**Mus musculus Lysine-specific demethylase 7A (Kdm7a) [Q3UWM4]**

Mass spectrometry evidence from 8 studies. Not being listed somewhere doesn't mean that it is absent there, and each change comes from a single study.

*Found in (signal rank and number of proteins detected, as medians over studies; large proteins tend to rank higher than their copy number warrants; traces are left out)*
• tendon [rank 1200 of 2300 (1 study)]
• MIN6 cells [rank 3200 of 8300 (1 study)]
• tenocytes [rank 2900 of 6200 (1 study)]

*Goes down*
• Compound 27 Elovl1 inhibitor (5 days) vs vehicle — cytoplasmic fraction of bone marrow cells from INR leukemic mice co-cultured with bone marrow endothelial cells — 1.7× (n=3)

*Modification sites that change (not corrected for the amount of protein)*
• S604 phosphorylation (Q3UWM4): TNF vs untreated, both insulin-stimulated — mouse 3T3-L1 adipocytes differentiated in culture — 1.9× lower (n=4)
• S604 phosphorylation (Q3UWM4): TNF vs untreated, both unstimulated — mouse 3T3-L1 adipocytes differentiated in culture — 2× lower (n=4)
• S604 phosphorylation (Q3UWM4): JAK2 V617F vs wild-type JAK2, both untreated — mouse Ba/F3 pro-B cells expressing JAK2 — quantified only in V617F untreated (n=4)
• S604 phosphorylation (Q3UWM4): ruxolitinib and EPO vs EPO alone, wild-type JAK2 — mouse Ba/F3 pro-B cells expressing JAK2 — 1.8× higher (n=4)
• S634 phosphorylation (Q3UWM4): pilocarpine-induced status epilepticus vs mock treatment, both 24 h after, diazepam given to both — hippocampus of adult male C57BL/6N mice — 1.7× higher (n=4)
• S634 phosphorylation (Q3UWM4): 450 mOsm/l medium vs 350 mOsm/l control, both at 37 °C — quiescent primary lung fibroblasts from mice, grown to confluence in culture — 1.4× lower (n=2)